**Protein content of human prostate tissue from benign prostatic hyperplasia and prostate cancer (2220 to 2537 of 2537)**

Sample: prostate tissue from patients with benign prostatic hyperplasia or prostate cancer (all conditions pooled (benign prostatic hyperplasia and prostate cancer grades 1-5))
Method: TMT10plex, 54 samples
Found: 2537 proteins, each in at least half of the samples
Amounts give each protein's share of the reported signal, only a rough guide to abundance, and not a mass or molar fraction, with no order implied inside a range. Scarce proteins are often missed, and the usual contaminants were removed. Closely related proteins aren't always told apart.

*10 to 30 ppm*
ABRACL (Costars family protein ABRACL)
AGK (Acylglycerol kinase, mitochondrial)
ANKFY1 (Rabankyrin-5)
APOL2 (Apolipoprotein L2)
ARHGAP17 (Rho GTPase-activating protein 17)
ARL2 (ADP-ribosylation factor-like protein 2)
ARL6IP1 (ADP-ribosylation factor-like protein 6-interacting protein 1)
ASPSCR1 (Tether containing UBX domain for GLUT4)
ATP6V1F (V-type proton ATPase subunit F)
ATXN2L (Ataxin-2-like protein)
BCAS2 (Pre-mRNA-splicing factor SPF27)
BLMH (Bleomycin hydrolase)
BPNT2 (Golgi-resident adenosine 3',5'-bisphosphate 3'-phosphatase)
C12orf57 (Protein C10)
CCAR1 (Cell division cycle and apoptosis regulator protein 1)
CDKN1B (Cyclin-dependent kinase inhibitor 1B)
CFAP91 (Cilia- and flagella-associated protein 91)
CGN (Cingulin)
CHID1 (Chitinase domain-containing protein 1)
CHMP2A (Charged multivesicular body protein 2a)
CISD3 (CDGSH iron-sulfur domain-containing protein 3, mitochondrial)
COG4 (Conserved oligomeric Golgi complex subunit 4)
COL16A1 (Collagen alpha-1(XVI) chain)
COL5A2 (Collagen alpha-2(V) chain)
COPG2 (Coatomer subunit gamma-2)
COPS3 (COP9 signalosome complex subunit 3)
COQ8A (Atypical kinase COQ8A, mitochondrial)
CRYZL1 (Quinone oxidoreductase-like protein 1)
CST1/CST4 (Cystatin-SN)
CTSF (Cathepsin F)
CTSG (Cathepsin G)
CUX1 (Homeobox protein cut-like 1)
DCTN4 (Dynactin subunit 4)
DCUN1D1 (DCN1-like protein 1)
DDX42 (ATP-dependent RNA helicase DDX42)
DHRS7B (Dehydrogenase/reductase SDR family member 7B)
DHX29 (ATP-dependent RNA helicase DHX29)
DLG1 (Disks large homolog 1)
DNAJA3 (DnaJ homolog subfamily A member 3, mitochondrial)
DNAJC5 (DnaJ homolog subfamily C member 5)
DOP1B (Protein DOP1B)
DPF2 (Zinc finger protein ubi-d4)
DPM1 (Dolichol-phosphate mannosyltransferase subunit 1)
DTNA (Dystrobrevin alpha)
EDC4 (Enhancer of mRNA-decapping protein 4)
EGFR (Epidermal growth factor receptor)
EIF1/EIF1B (Eukaryotic translation initiation factor 1)
EIF2B2 (Translation initiation factor eIF2B subunit beta)
EIF3M (Eukaryotic translation initiation factor 3 subunit M)
EPB41 (Protein 4.1)
EPB41L1 (Band 4.1-like protein 1)
EPS8L2 (Epidermal growth factor receptor kinase substrate 8-like protein 2)
EXOC8 (Exocyst complex component 8)
FAHD2A/FAHD2B (Oxaloacetate tautomerase FAHD2A, mitochondrial)
FEN1 (Flap endonuclease 1)
FHL3 (Four and a half LIM domains protein 3)
FNBP1 (Formin-binding protein 1)
FTSJ3 (pre-rRNA 2'-O-ribose RNA methyltransferase FTSJ3)
FYCO1 (FYVE and coiled-coil domain-containing protein 1)
GAL3ST3 (Galactose-3-O-sulfotransferase 3)
GALE (UDP-glucose 4-epimerase)
GALNT7 (N-acetylgalactosaminyltransferase 7)
GBA1 (Lysosomal acid glucosylceramidase)
GNMT (Glycine N-methyltransferase)
GNPNAT1 (Glucosamine 6-phosphate N-acetyltransferase)
HID1 (Protein HID1)
HSPA12A (Heat shock 70 kDa protein 12A)
HTRA2 (Serine protease HTRA2, mitochondrial)
ITIH5 (Inter-alpha-trypsin inhibitor heavy chain H5)
KGD4 (Alpha-ketoglutarate dehydrogenase component 4)
LARP1 (La-related protein 1)
LRRC1 (Leucine-rich repeat-containing protein 1)
LSAMP (Limbic system-associated membrane protein)
MAGED2 (Melanoma-associated antigen D2)
MAP2K6 (Dual specificity mitogen-activated protein kinase kinase 6)
MAPRE2 (Microtubule-associated protein RP/EB family member 2)
MCEE (Methylmalonyl-CoA epimerase, mitochondrial)
MEMO1 (Protein MEMO1)
MGMT (Methylated-DNA--protein-cysteine methyltransferase)
MICALL1 (MICAL-like protein 1)
MNDA (Myeloid cell nuclear differentiation antigen)
MPRIP (Myosin phosphatase Rho-interacting protein)
MRPL1 (Large ribosomal subunit protein uL1m)
MRPL11 (Large ribosomal subunit protein uL11m)
MRPS31 (Small ribosomal subunit protein mS31)
MTMR12 (Myotubularin-related protein 12)
MTX2 (Metaxin-2)
MYO1B (Unconventional myosin-Ib)
NAA10 (N-alpha-acetyltransferase 10)
NFIC (Nuclear factor 1 C-type)
NFS1 (Cysteine desulfurase)
NHP2 (H/ACA ribonucleoprotein complex subunit 2)
NUBPL (Iron-sulfur cluster transfer protein NUBPL)
OCIAD1 (OCIA domain-containing protein 1)
PACS1 (Phosphofurin acidic cluster sorting protein 1)
PAK1 (Serine/threonine-protein kinase PAK 1)
PAM (Peptidyl-glycine alpha-amidating monooxygenase)
PBXIP1 (Pre-B-cell leukemia transcription factor-interacting protein 1)
PDZD11 (PDZ domain-containing protein 11)
PITPNB (Phosphatidylinositol transfer protein beta isoform)
PKP3 (Plakophilin-3)
PMPCA (Mitochondrial-processing peptidase subunit alpha)
PNP (Purine nucleoside phosphorylase)
POLB (DNA polymerase beta)
POTEE (POTE ankyrin domain family member E)
PPCS (Phosphopantothenate--cysteine ligase)
PPP1R12C (Protein phosphatase 1 regulatory subunit 12C)
PPP2R5D (Serine/threonine-protein phosphatase 2A 56 kDa regulatory subunit delta isoform)
PRKAA1 (5'-AMP-activated protein kinase catalytic subunit alpha-1)
PRPF31 (U4/U6 small nuclear ribonucleoprotein Prp31)
PRTN3 (Myeloblastin)
PTS (6-pyruvoyl tetrahydrobiopterin synthase)
PYGM (Glycogen phosphorylase, muscle form)
RABGAP1 (Rab GTPase-activating protein 1)
RELA (Transcription factor p65)
ROCK2 (Rho-associated protein kinase 2)
RPL29 (Large ribosomal subunit protein eL29)
RPRD1A (Regulation of nuclear pre-mRNA domain-containing protein 1A)
RPS24 (Small ribosomal subunit protein eS24)
RPS6KA1/RPS6KA6 (Ribosomal protein S6 kinase alpha-1)
SCIN (Scinderin)
SEC24A (Protein transport protein Sec24A)
SEC62 (Translocation protein SEC62)
SELENOM (Selenoprotein M)
SEMA3C (Semaphorin-3C)
SEPTIN10 (Septin-10)
SHFL (Shiftless antiviral inhibitor of ribosomal frameshifting protein)
SHTN1 (Shootin-1)
SMN1 (Survival motor neuron protein)
SNW1 (SNW domain-containing protein 1)
SOAT1 (Sterol O-acyltransferase 1)
SON (Protein SON)
SP1 (Transcription factor Sp1)
ST14 (Suppressor of tumorigenicity 14 protein)
STAM2 (Signal transducing adapter molecule 2)
STARD10 (START domain-containing protein 10)
STMN1 (Stathmin)
STT3A (Dolichyl-diphosphooligosaccharide--protein glycosyltransferase subunit STT3A)
SYTL4 (Synaptotagmin-like protein 4)
TBC1D4 (TBC1 domain family member 4)
THY1 (Thy-1 membrane glycoprotein)
TIAL1 (Nucleolysin TIAR)
TJP2 (Tight junction protein 2)
TM9SF4 (Transmembrane 9 superfamily member 4)
TRIOBP (TRIO and F-actin-binding protein)
TTC1 (Tetratricopeptide repeat protein 1)
UROD (Uroporphyrinogen decarboxylase)
VPS26B (Vacuolar protein sorting-associated protein 26B)
WRNIP1 (ATPase WRNIP1)

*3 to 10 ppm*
AARS2 (Alanine--tRNA ligase, mitochondrial)
AASDHPPT (L-aminoadipate-semialdehyde dehydrogenase-phosphopantetheinyl transferase)
ABCF1 (ATP-binding cassette sub-family F member 1)
ABCF3 (ATP-binding cassette sub-family F member 3)
ACADL (Long-chain specific acyl-CoA dehydrogenase, mitochondrial)
ACP2 (Lysosomal acid phosphatase)
AFTPH (Aftiphilin)
AGO1/AGO3/AGO4 (Protein argonaute-1)
APLP2 (Amyloid beta precursor like protein 2)
ARIH1 (E3 ubiquitin-protein ligase ARIH1)
ARMT1 (Damage-control phosphatase ARMT1)
ATG16L1 (Autophagy-related protein 16-1)
ATP5MJ (ATP synthase F(0) complex subunit j, mitochondrial)
BABAM1 (BRISC and BRCA1-A complex member 1)
BMS1 (Ribosome biogenesis protein BMS1 homolog)
C2 (Complement C2)
CAMK1 (Calcium/calmodulin-dependent protein kinase type 1)
CCDC22 (Coiled-coil domain-containing protein 22)
CD14 (Monocyte differentiation antigen CD14)
CENPV (Centromere protein V)
CIAO1 (Probable cytosolic iron-sulfur protein assembly protein CIAO1)
CLC (Galectin-10)
CLN5 (Bis(monoacylglycero)phosphate synthase CLN5)
CMA1 (Chymase)
COA4 (Cytochrome c oxidase assembly factor 4 homolog, mitochondrial)
COG2 (Conserved oligomeric Golgi complex subunit 2)
COMMD1 (COMM domain-containing protein 1)
CORO7 (Coronin-7)
CPSF3 (Cleavage and polyadenylation specificity factor subunit 3)
CREBBP (CREB-binding protein)
CRELD1 (Protein disulfide isomerase CRELD1)
CSPG4 (Chondroitin sulfate proteoglycan 4)
CTSC (Dipeptidyl peptidase 1)
DDX21 (Nucleolar RNA helicase 2)
DNAJC10 (DnaJ homolog subfamily C member 10)
DNAJC11 (DnaJ homolog subfamily C member 11)
DRG1 (Developmentally-regulated GTP-binding protein 1)
DTX3L (E3 ubiquitin-protein ligase DTX3L)
EFL1 (Elongation factor-like GTPase 1)
EIF3E (Eukaryotic translation initiation factor 3 subunit E)
EMD (Emerin)
ENSA (Alpha-endosulfine)
FAAH (Fatty-acid amide hydrolase 1)
FKBP8 (Peptidyl-prolyl cis-trans isomerase FKBP8)
GALNS (N-acetylgalactosamine-6-sulfatase)
GGA3 (ADP-ribosylation factor-binding protein GGA3)
GID8 (Glucose-induced degradation protein 8 homolog)
GIMAP4 (GTPase IMAP family member 4)
GNAQ (Guanine nucleotide-binding protein G(q) subunit alpha)
GNE (Bifunctional UDP-N-acetylglucosamine 2-epimerase/N-acetylmannosamine kinase)
GNL1 (Guanine nucleotide-binding protein-like 1)
GRSF1 (G-rich sequence factor 1)
GRWD1 (Glutamate-rich WD repeat-containing protein 1)
GSTZ1 (Maleylacetoacetate isomerase)
HDDC3 (Guanosine-3',5'-bis(diphosphate) 3'-pyrophosphohydrolase MESH1)
HDHD3 (Haloacid dehalogenase-like hydrolase domain-containing protein 3)
HMOX2 (Heme oxygenase 2)
HOOK3 (Protein Hook homolog 3)
HTATIP2 (Protein HTATIP2)
HYI (Putative hydroxypyruvate isomerase)
IGBP1 (Immunoglobulin-binding protein 1)
IGFBP7 (Insulin-like growth factor-binding protein 7)
ILKAP (Integrin-linked kinase-associated serine/threonine phosphatase 2C)
INF2 (Inverted formin-2)
IRAG1 (Inositol 1,4,5-triphosphate receptor associated 1)
ITPR2/ITPR1 (Inositol 1,4,5-trisphosphate-gated calcium channel ITPR2)
LMO7 (LIM domain only protein 7)
LNPK (Endoplasmic reticulum junction formation protein lunapark)
LPXN (Leupaxin)
LRSAM1 (E3 ubiquitin-protein ligase LRSAM1)
LSM1 (U6 snRNA-associated Sm-like protein LSm1)
LUZP1 (Leucine zipper protein 1)
MAN2B2 (Epididymis-specific alpha-mannosidase)
MAP3K20 (Mitogen-activated protein kinase kinase kinase 20)
MAPK9/MAPK8/MAPK10 (Mitogen-activated protein kinase 9)
MFAP1 (Microfibrillar-associated protein 1)
MIA2/CTAGE4/CTAGE6/… (Melanoma inhibitory activity protein 2)
MRPS9 (Small ribosomal subunit protein uS9m)
MSH2 (DNA mismatch repair protein Msh2)
MYCBP (c-Myc-binding protein)
MYO18A (Unconventional myosin-XVIIIa)
NDUFA6 (NADH dehydrogenase [ubiquinone] 1 alpha subcomplex subunit 6)
NEFH (Neurofilament heavy polypeptide)
NEK9 (Serine/threonine-protein kinase Nek9)
NGFR (Tumor necrosis factor receptor superfamily member 16)
NMT1/NMT2 (Glycylpeptide N-tetradecanoyltransferase 1)
NPDC1 (Neural proliferation differentiation and control protein 1)
NT5C (5'(3')-deoxyribonucleotidase, cytosolic type)
NT5E (5'-nucleotidase)
NUP214 (Nuclear pore complex protein Nup214)
OPLAH (5-oxoprolinase)
P2RX4 (P2X purinoceptor 4)
PARP9 (Protein mono-ADP-ribosyltransferase PARP9)
PI16 (Peptidase inhibitor 16)
POLR2E (DNA-directed RNA polymerases I, II, and III subunit RPABC1)
POTEF (POTE ankyrin domain family member F)
PPIG (Peptidyl-prolyl cis-trans isomerase G)
PPP1R3D (Protein phosphatase 1 regulatory subunit 3D)
PRKACA (cAMP-dependent protein kinase catalytic subunit alpha)
PRPSAP2 (Phosphoribosyl pyrophosphate synthase-associated protein 2)
PSAT1 (Phosphoserine aminotransferase)
PSMD12 (26S proteasome non-ATPase regulatory subunit 12)
PSME3 (Proteasome activator complex subunit 3)
PSMG3 (Proteasome assembly chaperone 3)
PTGIS (Prostacyclin synthase)
PTPN23 (Tyrosine-protein phosphatase non-receptor type 23)
PTPN6 (Tyrosine-protein phosphatase non-receptor type 6)
PUDP (Pseudouridine-5'-phosphatase)
PYCR2 (Pyrroline-5-carboxylate reductase 2)
PYM1 (Partner of Y14 and mago)
RAB22A/RAB31 (Ras-related protein Rab-22A)
RABGEF1 (Rab5 GDP/GTP exchange factor)
RBM12B (RNA-binding protein 12B)
RBP1 (Retinol-binding protein 1)
RHOT2 (Mitochondrial Rho GTPase 2)
RIC8A (Chaperone Ric-8A)
RMDN1 (Regulator of microtubule dynamics protein 1)
RPL35 (Large ribosomal subunit protein uL29)
RRP9 (U3 small nucleolar RNA-interacting protein 2)
SARS2 (Serine--tRNA ligase, mitochondrial)
SCAMP1 (Secretory carrier-associated membrane protein 1)
SCYL1 (N-terminal kinase-like protein)
SERPINA7 (Thyroxine-binding globulin)
SLC12A2 (Solute carrier family 12 member 2)
SLC4A4 (Electrogenic sodium bicarbonate cotransporter 1)
SMARCA4/SMARCA2 (SWI/SNF-related matrix-associated actin-dependent regulator of chromatin subfamily A member 4)
SMU1 (WD40 repeat-containing protein SMU1)
SPARC (SPARC)
SPARCL1 (SPARC-like protein 1)
SRP54 (Signal recognition particle subunit SRP54)
SRSF4 (Serine/arginine-rich splicing factor 4)
STAB1 (Stabilin-1)
STUB1 (E3 ubiquitin-protein ligase CHIP)
SYAP1 (Synapse-associated protein 1)
SYNE2 (Nesprin-2)
TGOLN2 (Trans-Golgi network integral membrane protein 2)
TMEM214 (Transmembrane protein 214)
TRADD (Tumor necrosis factor receptor type 1-associated DEATH domain protein)
TRIM36 (E3 ubiquitin-protein ligase TRIM36)
TSC22D2/TSC22D1/TSC22D4 (TSC22 domain family protein 2)
TSG101 (Tumor susceptibility gene 101 protein)
UBE2G1 (Ubiquitin-conjugating enzyme E2 G1)
VMAC (Vimentin-type intermediate filament-associated coiled-coil protein)
VPS18 (Vacuolar protein sorting-associated protein 18 homolog)
WASHC2A/WASHC2C (WASH complex subunit 2A)
WASHC4 (WASH complex subunit 4)
ZC3H4 (Zinc finger CCCH domain-containing protein 4)

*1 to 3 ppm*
ABI2 (Abl interactor 2)
ALOX5 (Polyunsaturated fatty acid 5-lipoxygenase)
ATP6V1D (V-type proton ATPase subunit D)
CAD (Multifunctional protein CAD)
CAPN5 (Calpain-5)
COG3 (Conserved oligomeric Golgi complex subunit 3)
CTR9 (RNA polymerase-associated protein CTR9 homolog)
ERO1A (ERO1-like protein alpha)
FMR1 (Fragile X messenger ribonucleoprotein 1)
KBTBD11 (Kelch repeat and BTB domain-containing protein 11)
MOB4 (MOB-like protein phocein)
MTREX (Exosome RNA helicase MTR4)
PAIP2 (Polyadenylate-binding protein-interacting protein 2)
PAPLN (Papilin)
PYGL (Glycogen phosphorylase, liver form)
SYMPK (Symplekin)
TRIM47 (E3 ubiquitin-protein ligase TRIM47)
UBA7 (Ubiquitin-like modifier-activating enzyme 7)
UNC45A (Protein unc-45 homolog A)
USP9X (Ubiquitin carboxyl-terminal hydrolase 9X)

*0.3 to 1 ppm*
CDC73 (Parafibromin)
SPCS2 (Signal peptidase complex subunit 2)